## Homo sapiens RGL1 (Ral guanine nucleotide dissociation stimulator-like 1) [Q9NZL6]

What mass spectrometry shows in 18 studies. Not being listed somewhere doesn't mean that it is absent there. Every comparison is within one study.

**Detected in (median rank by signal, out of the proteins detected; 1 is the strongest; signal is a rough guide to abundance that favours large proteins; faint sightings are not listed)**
aortic smooth muscle cells	rank 2100 of 5300 (1 study)
monocyte-derived macrophages	rank 3000 of 5700 (1 study)
synovial membrane	rank 4400 of 7000 (1 study)
lentoid bodies	rank 5000 of 8700 (1 study)
mesangial cells	rank 4500 of 6800 (1 study)
MD55A3 cells	rank 5300 of 7700 (1 study)

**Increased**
human HCC827 lung adenocarcinoma cells; gefitinib-resistant HCC827/GR vs parental HCC827: quantified only in GR resistant (n=3)
NP-40-insoluble fraction of human IMR90 lung fibroblasts; replicative senescent vs proliferative, both ATP-supplemented: 2x (n=4)
human MM.1S multiple myeloma cells; palbociclib (24 h) vs DMSO: 1.4x (n=2)
human MM.1S multiple myeloma cells; YKL-06-102 (24 h) vs DMSO: 1.4x (n=2)
human ReNcell neural stem cells differentiated into neurons; day 18 vs day 0 of neuronal induction, 3D culture: 1.6x (n=2)
human SEM B-cell acute lymphoblastic leukemia cells carrying an auxin-inducible degron on CTCF; CTCF degradation by IAA (48 h) vs untreated: 1.3x (n=3)

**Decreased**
human A549 cells; influenza A virus infection (18 h) vs mock: quantified only in mock (n=3)
human MDA-MB-231 breast cancer cells; WEHI-092 (6 h) vs DMSO: quantified only in control 6 h (n=5)
in vitro polarized macrophages derived from blood monocytes of healthy donors; M1 polarization (LPS + IFN-gamma) vs M2 polarization (IL-4 + IL-13): 2.6x (n=3)
in vitro differentiated human SGBS adipocytes; rosiglitazone vs DMSO (8 days): 1.7x (n=3)
tissue-engineered human veins; reconditioning with whole blood vs decellularized: 2.2x (n=15)

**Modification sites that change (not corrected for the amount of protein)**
S391 and/or S392 phosphorylation (Q9NZL6): human RPE-1 retinal pigment epithelial cells; DYRK1A(WT)-SFB overexpression vs parental: 1.4x lower (n=4)
S392 phosphorylation (Q9NZL6): human ML-1 cells; 10% serum (10 min) vs untreated: 1.5x lower (n=4)
S392 phosphorylation (Q9NZL6): human RPE1 epithelial cells; DYRK1B-SFB overexpression (doxycycline, 36 h) vs DYRK1B control line: 1.4x higher (n=2)
S629 phosphorylation (Q9NZL6): human cardiac myocytes (HCM) in culture; 10% serum (10 min) vs untreated: 140x lower (n=4)
S747 phosphorylation (Q9NZL6): human RPE1 epithelial cells; DYRK1B-SFB overexpression (doxycycline, 36 h) vs DYRK1B control line: 1.4x lower (n=2)